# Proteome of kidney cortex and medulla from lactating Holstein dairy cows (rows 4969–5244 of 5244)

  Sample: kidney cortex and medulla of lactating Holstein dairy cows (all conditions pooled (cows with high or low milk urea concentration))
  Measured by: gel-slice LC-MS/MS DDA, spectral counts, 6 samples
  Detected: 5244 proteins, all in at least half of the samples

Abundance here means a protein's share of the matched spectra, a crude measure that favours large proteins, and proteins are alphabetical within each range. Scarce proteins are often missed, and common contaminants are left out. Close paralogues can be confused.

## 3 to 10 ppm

| Gene | Name |
| --- | --- |
| A0A3Q1LPI6 | Ig-like domain-containing protein |
| A0A3Q1M271 | Magnesium transporter protein 1 |
| A0A6B9SEE4 | Ig lamda chain variable region |
| A0AAA9S2L4 | C-C motif chemokine |
| A0AAA9TLT7 | A-kinase anchoring protein 4 |
| ABCA5 | Cholesterol transporter ABCA5 |
| ABCA9 | ATP binding cassette subfamily A member 9 |
| ABHD1 | Protein ABHD1 |
| ABLIM2 | Actin binding LIM protein family member 2 |
| ABTB2 | Ankyrin repeat and BTB/POZ domain-containing protein 2 |
| ACSS2 | Propionate--CoA ligase |
| ADSS1 | Adenylosuccinate synthetase isozyme 1 |
| ALG6 | Alpha-1,3-glucosyltransferase |
| ANAPC1 | Anaphase-promoting complex subunit 1 |
| ANG2 | Angiogenin-2 |
| ANKRD27 | Ankyrin repeat domain-containing protein 27 |
| ANKRD46 | Ankyrin repeat domain-containing protein 46 |
| ARAP1 | Arf-GAP with Rho-GAP domain, ANK repeat and PH domain-containing protein 1 |
| ARAP2 | Arf-GAP with Rho-GAP domain, ANK repeat and PH domain-containing protein 2 |
| ARHGAP10 | Rho GTPase-activating protein 10 |
| ARHGEF17 | Rho guanine nucleotide exchange factor 17 |
| ARMH3 | Armadillo like helical domain containing 3 |
| ATF1 | Cyclic AMP-dependent transcription factor ATF-1 |
| ATG4C | Cysteine protease |
| ATP9B | Probable phospholipid-transporting ATPase IIB |
| ATRN | Attractin |
| AVEN | Apoptosis and caspase activation inhibitor |
| AZU1 | Azurocidin |
| BAZ2B | Bromodomain adjacent to zinc finger domain protein 2B |
| BLOC1S2 | Biosis of lysosomal organelles complex 1 subunit 2 |
| BLTP3B | Bridge-like lipid transfer protein family member 3B |
| BORCS8 | BLOC-1 related complex subunit 8 |
| BRME1 | Break repair meiotic recombinase recruitment factor 1 |
| BRWD1 | Bromodomain and WD repeat-containing protein 1 |
| C10H15orf48 | Chromosome 10 C15orf48 homolog |
| C1R | Complement C1r subcomponent |
| CA8 | Carbonic anhydrase-related protein |
| CAMSAP2 | Calmodulin regulated spectrin associated protein family member 2 |
| CAPN6 | Calpain-6 |
| CATHL5 | Cathelicidin-5 |
| CBR3 | Carbonyl reductase (NADPH) |
| CCDC150 | Coiled-coil domain containing 150 |
| CD93 | CD93 molecule |
| CDK7 | Cyclin-dependent kinase 7 |
| CDS1 | Phosphatidate cytidylyltransferase |
| CENPF | Centromere protein F |
| CEP350 | Centrosomal protein 350 |
| CEP70 | Centrosomal protein of 70 kDa |
| CEP76 | Centrosomal protein of 76 kDa |
| CEP85 | Centrosomal protein 85 |
| CETN2 | Centrin-2 |
| CHCHD1 | Coiled-coil-helix-coiled-coil-helix domain containing 1 |
| CHD5 | Chromodomain helicase DNA binding protein 5 |
| CIC | Protein capicua homolog |
| CIT | Citron Rho-interacting kinase |
| CLIP2 | CAP-Gly domain containing linker protein 2 |
| CLN6 | CLN6 transmembrane ER protein |
| CNTNAP2 | Contactin associated protein 2 |
| CSTF1 | Cleavage stimulation factor subunit 1 |
| CTTNBP2NL | CTTNBP2 N-terminal like |
| DAAM2 | Dishevelled associated activator of morphosis 2 |
| DCLK2 | non-specific serine/threonine protein kinase |
| DDX18 | ATP-dependent RNA helicase |
| DDX21 | Nucleolar RNA helicase 2 |
| DENND2A | DENN domain containing 2A |
| DFFB | DNA fragmentation factor subunit beta |
| DHX32 | Putative pre-mRNA-splicing factor ATP-dependent RNA helicase DHX32 |
| DHX37 | DEAH-box helicase 37 |
| DICER1 | Endoribonuclease Dicer |
| DIPK2A | Divergent protein kinase domain 2A |
| DMTN | Dematin |
| DNAH5 | Dynein axonemal heavy chain 5 |
| DNAH8 | Dynein axonemal heavy chain 8 |
| DNAJC2 | DnaJ homolog subfamily C member 2 |
| DNAL1 | Dynein axonemal light chain 1 |
| DOCK2 | Dedicator of cytokinesis 2 |
| DPH2 | 2-(3-amino-3-carboxypropyl)histidine synthase subunit 2 |
| DSG2 | Desmoglein 2 |
| DTWD1 | tRNA-uridine aminocarboxypropyltransferase 1 |
| EHBP1 | EH domain binding protein 1 |
| ELAC1 | Zinc phosphodiesterase ELAC protein 1 |
| EXOSC5 | Exosome component 5 |
| FAM221A | Protein FAM221A |
| FAR1 | Fatty acyl-CoA reductase |
| FASTKD5 | FAST kinase domains 5 |
| FAT1 | FAT atypical cadherin 1 |
| FDFT1 | Squalene synthase |
| FHDC1 | FH2 domain containing 1 |
| FILIP1 | Filamin A interacting protein 1 |
| FMNL1 | Formin like 1 |
| FNDC3B | Fibronectin type III domain-containing protein 3B |
| GANC | Glucosidase alpha, neutral C |
| GEMIN7 | Gem-associated protein 7 |
| GEMIN8 | Gem-associated protein 8 |
| GLRA3 | Glycine receptor alpha 3 |
| GNG10 | Guanine nucleotide-binding protein subunit gamma |
| GPR89A | G protein-coupled receptor 89A |
| GRAMD1C | GRAM domain containing 1C |
| GRAMD2B | GRAM domain containing 2B |
| GRIN2B | Glutamate receptor |
| GRPEL2 | GrpE protein homolog 2, mitochondrial |
| H1-8 | Histone H1.8 |
| HGSNAT | Heparan-alpha-glucosaminide N-acetyltransferase |
| HPCAL4 | Hippocalcin-like protein 4 |
| IFFO1 | Intermediate filament family orphan 1 |
| IFT172 | Intraflagellar transport protein 172 homolog |
| IGFALS | Insulin-like growth factor-binding protein complex acid labile subunit |
| IGSF8 | Immunoglobulin superfamily member 8 |
| IL18 | Interleukin-18 |
| INF2 | Inverted formin-2 |
| INTS13 | Integrator complex subunit 13 |
| IPO13 | Importin-13 |
| IRS4 | Insulin receptor substrate 4 |
| ITPR3 | Inositol 1,4,5-trisphosphate-gated calcium channel ITPR3 |
| KALRN | non-specific serine/threonine protein kinase |
| KCNJ16 | Inward rectifier potassium channel 16 |
| KIF14 | Kinesin-like protein KIF14 |
| KIF1C | Kinesin family member 1C |
| KIF7 | Kinesin family member 7 |
| KLC2 | Kinesin light chain |
| KLHL35 | Kelch like family member 35 |
| KMT2A | Histone-lysine N-methyltransferase |
| KPTN | Kaptin, actin binding protein |
| KTI12 | Protein KTI12 homolog |
| LA-DQB | MHC cell surface glycoprotein |
| LAMA4 | Laminin subunit alpha-4 |
| LOC104968484 | Ig-like domain-containing protein |
| LOC107131333 | GB1/RHD3-type G domain-containing protein |
| LOC112444847 | Interferon-induced transmembrane protein 1 |
| LOC506670 | Solute carrier family 7 member 13-like |
| LOC617406 | Serpin B6 |
| LOC785873 | Tripartite motif-containing protein 26 |
| LOC786948 | tryptase |
| LOC790858 | Uncharacterized protein LOC790858 |
| LRRN4CL | LRRN4 C-terminal-like protein |
| LSR | Lipolysis stimulated lipoprotein receptor |
| MAGED2 | MAGE family member D2 |
| MAN1A1 | alpha-1,2-Mannosidase |
| MAN1C1 | alpha-1,2-Mannosidase |
| MAPK7 | Mitogen-activated protein kinase 7 |
| MAPK8 | Stress-activated protein kinase JNK |
| MAPKAPK3 | MAP kinase-activated protein kinase 3 |
| MARCKSL1 | MARCKS-related protein |
| MARK3 | MAP/microtubule affinity-regulating kinase 3 |
| MBL | Mannose-binding protein C |
| MED12L | Mediator complex subunit 12L |
| MERTK | Tyrosine-protein kinase Mer |
| MFAP4 | Microfibril-associated glycoprotein 4 |
| MGAT2 | Alpha-1,6-mannosyl-glycoprotein 2-beta-N-acetylglucosaminyltransferase |
| MGAT5B | alpha-1,6-mannosyl-glycoprotein 6-beta-N-acetylglucosaminyltransferase |
| MICALL1 | MICAL-like protein 1 |
| MRPL34 | Large ribosomal subunit protein bL34m |
| MST1 | Hepatocyte growth factor-like protein |
| NAA16 | N-alpha-acetyltransferase 16, NatA auxiliary subunit |
| NEB | Nebulin |
| NHP2 | H/ACA ribonucleoprotein complex subunit 2 |
| NKTR | Natural killer cell triggering receptor |
| NOD2 | Nucleotide-binding oligomerization domain-containing protein 2 |
| NRAP | Nebulin-related-anchoring protein |
| NRIP2 | Nuclear receptor interacting protein 2 |
| NT5C | 5', 3'-nucleotidase, cytosolic |
| NT5DC1 | 5'-nucleotidase domain-containing protein 1 |
| NUDT16L1 | Nudix hydrolase 16 like 1 |
| OCLN | Occludin |
| OSBPL5 | Oxysterol-binding protein |
| OSGEPL1 | N(6)-L-threonylcarbamoyladenine synthase |
| OSTC | Oligosaccharyltransferase complex subunit OSTC |
| OTOF | Otoferlin |
| P02081 | Hemoglobin fetal subunit beta |
| P07435 | Odorant-binding protein |
| PACSIN1 | Protein kinase C and casein kinase substrate in neurons protein 1 |
| PARP9 | Poly(ADP-ribose) polymerase family member 9 |
| PCSK5 | Proprotein convertase subtilisin/kexin type 5 |
| PELP1 | Proline, glutamate and leucine rich protein 1 |
| PGAP1 | GPI inositol-deacylase |
| PHF2 | GRC5 |
| PIN4 | Peptidyl-prolyl cis-trans isomerase NIMA-interacting 4 |
| PIP5K1C | Phosphatidylinositol-4-phosphate 5-kinase type 1 gamma |
| PISD | Phosphatidylserine decarboxylase proenzyme, mitochondrial |
| POLR2J | DNA-directed RNA polymerase II subunit RPB11 |
| POLR3C | DNA-directed RNA polymerase III subunit RPC3 |
| POLRMT | DNA-directed RNA polymerase |
| PPP1R16B | Protein phosphatase 1 regulatory inhibitor subunit 16B |
| PPP1R8 | Nuclear inhibitor of protein phosphatase 1 |
| PPP6R2 | Protein phosphatase 6 regulatory subunit 2 |
| PRNP | Major prion protein |
| PROB1 | Proline rich basic protein 1 |
| PROCR | Endothelial protein C receptor |
| PSEN1 | Presenilin-1 |
| PTPN2 | Tyrosine-protein phosphatase non-receptor type |
| PTPRCAP | Protein tyrosine phosphatase receptor type C-associated protein |
| RABAC1 | Prenylated Rab acceptor protein 1 |
| RAPH1 | Ras association (RalGDS/AF-6) and pleckstrin homology domains 1 |
| RASAL2 | RAS protein activator like 2 |
| RBM23 | RNA binding motif protein 23 |
| RC3H2 | RING-type E3 ubiquitin transferase |
| REL | REL proto-onco, NF-kB subunit |
| REM1 | GTP-binding protein |
| RESF1 | Retroelement silencing factor 1 |
| RETREG2 | Reticulophagy regulator family member 2 |
| RHBDL1 | Rhomboid-related protein 1 |
| RNF214 | Ring finger protein 214 |
| RP1L1 | RP1 like 1 |
| RPRD1A | Regulation of nuclear pre-mRNA domain-containing protein 1A |
| RTL8A | Retrotransposon Gag-like protein 8 |
| S100A16 | Protein S100-A16 |
| SDC3 | Syndecan |
| SDR9C7 | Short-chain dehydrogenase/reductase family 9C member 7 |
| SEC14L4 | SEC14 like lipid binding 4 |
| SELENOK | Selenoprotein K |
| SFN | 14-3-3 protein sigma |
| SH3BP1 | SH3 domain binding protein 1 |
| SHISA6 | Shisa family member 6 |
| SHROOM4 | Shroom family member 4 |
| SLC16A2 | Monocarboxylate transporter 8 |
| SLC23A3 | Solute carrier family 23 member 3 |
| SLC25A31 | ADP/ATP translocase 4 |
| SLC26A6 | Solute carrier family 26 member 6 |
| SLC33A1 | Acetyl-coenzyme A transporter 1 |
| SLC39A11 | Zinc transporter ZIP11 |
| SLC44A3 | Choline transporter-like protein 3 |
| SLC4A5 | Anion exchange protein |
| SMAD9 | Mothers against decapentaplegic homolog |
| SNTA1 | Alpha-1-syntrophin |
| SON | Protein SON |
| SOS2 | SOS Ras/Rho guanine nucleotide exchange factor 2 |
| SPINT1 | Kunitz-type protease inhibitor 1 |
| SRCIN1 | SRC kinase signaling inhibitor 1 |
| STARD3NL | STARD3 N-terminal like |
| STBD1 | Starch-binding domain-containing protein 1 |
| SUGP2 | SURP and G-patch domain containing 2 |
| SYK | Tyrosine-protein kinase |
| SYNE1 | Spectrin repeat containing nuclear envelope protein 1 |
| TAOK2 | Serine/threonine-protein kinase TAO2 |
| TAPBPL | Tapasin-related protein |
| TBC1D8B | TBC1 domain family member 8B |
| TCERG1 | Transcription elongation regulator 1 |
| TEKT2 | Tektin-2 |
| TGFBR3 | Transforming growth factor beta receptor type 3 |
| THADA | tRNA (32-2'-O)-methyltransferase regulator THADA |
| TMEM120B | Transmembrane protein 120B |
| TMEM123 | Transmembrane protein 123 |
| TMEM184A | Transmembrane protein 184A |
| TMEM192 | Transmembrane protein 192 |
| TMEM41A | Transmembrane protein 41A |
| TMEM52B | Transmembrane protein 52B |
| TMEM9B | TMEM9 domain family member B |
| TMF1 | TATA element modulatory factor 1 |
| TMT1A | Thiol methyltransferase 1A |
| TRAF3IP1 | TRAF3-interacting protein 1 |
| TRIAP1 | TP53 regulated inhibitor of apoptosis 1 |
| TRIM2 | Tripartite motif-containing protein 2 |
| TRIM45 | E3 ubiquitin-protein ligase TRIM45 |
| TTC39B | Tetratricopeptide repeat protein 39B |
| TUBB1 | Tubulin beta chain |
| UBE2D1 | Ubiquitin-conjugating enzyme E2 D1 |
| UBE2D3 | Ubiquitin-conjugating enzyme E2 D3 |
| UBE2E3 | Ubiquitin-conjugating enzyme E2 E3 |
| UBE2F | NEDD8-conjugating enzyme UBE2F |
| UBE2L6 | Ubiquitin/ISG15-conjugating enzyme E2 L6 |
| UBE3B | Ubiquitin-protein ligase E3B |
| UFSP1 | UFM1 specific peptidase 1 |
| ULK3 | Serine/threonine-protein kinase ULK3 |
| UQCC6 | Ubiquinol-cytochrome c reductase complex assembly factor 6 |
| VCPKMT | Protein N-lysine methyltransferase METTL21D |
| VTI1A | Vesicle transport through interaction with t-SNAREs 1A |
| WIPI2 | WD repeat domain phosphoinositide-interacting protein 2 |
| XIAP | E3 ubiquitin-protein ligase XIAP |
| XPC | p125 |
| XPR1 | Solute carrier family 53 member 1 |
| YPEL5 | Protein yippee-like 5 |
| ZC3H7B | Zinc finger CCCH-type containing 7B |
| ZFC3H1 | Zinc finger C3H1-type containing |
| ZNF292 | Zinc finger protein 292 |
| ZNF438 | Zinc finger protein 438 |
| ZNRD2 | Family with sequence similarity 89 member B |